== Oryza sativa Glutathione reductase (LOC_Os03g06740) ==

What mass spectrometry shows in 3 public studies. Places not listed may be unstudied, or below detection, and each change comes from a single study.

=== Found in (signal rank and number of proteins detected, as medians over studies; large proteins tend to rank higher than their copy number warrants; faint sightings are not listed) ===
* leaf (Oryza sativa with Magnaporthe oryzae) — no. 300 of 2300 (1 study)
* shoot — no. 1100 of 4300 (1 study)
* shoot (Oryza sativa with Rhizoctonia solani) — no. 1200 of 4300 (1 study)
* anther — no. 1200 of 2000 (1 study)